## Putative aldo/keto reductase, oxydireductase (Rmet_4782) in Cupriavidus metallidurans [Q1LDY2]

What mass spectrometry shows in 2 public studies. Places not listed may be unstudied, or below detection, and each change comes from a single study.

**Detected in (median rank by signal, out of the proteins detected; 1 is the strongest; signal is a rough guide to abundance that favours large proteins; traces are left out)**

cultured cells	rank 1200 of 1900 (2 studies)

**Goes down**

Cupriavidus metallidurans CH34 cells in mineral water | copper (24 h) vs untreated | 4.1× (n=3)
Cupriavidus metallidurans CH34 cells in mineral water | copper (5 days) vs untreated | 4.2× (n=3)
Cupriavidus metallidurans CH34 cells in mineral water | copper ions (2 days) vs untreated | 2.5× (n=3)
Cupriavidus metallidurans CH34 cells in mineral water | copper ions (3 days) vs untreated | 3.5× (n=3)
Cupriavidus metallidurans CH34 cells in mineral water | copper ions (4 days) vs untreated | 4.8× (n=3)